**Phytase (RHTO_07522), Rhodotorula toruloides**

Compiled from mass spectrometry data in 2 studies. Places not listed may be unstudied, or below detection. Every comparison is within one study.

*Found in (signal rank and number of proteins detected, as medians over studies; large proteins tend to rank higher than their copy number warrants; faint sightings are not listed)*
• cultured cells; rank 1800 of 3000 (2 studies, 1600 to 2000)

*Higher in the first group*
• Rhodotorula toruloides CBS 14 cells grown in batch bioreactor cultures under nitrogen limitation; xylose vs glucose as sole carbon source: 1.7-fold (n=3)
• Rhodotorula toruloides cells grown on xylose in batch bioreactors; 120 h stationary phase vs 48 h exponential phase: 1.8-fold (n=3)
• Rhodotorula toruloides cells grown on xylose in batch bioreactors; 168 h late stationary phase vs 48 h exponential phase: 1.6-fold (n=3)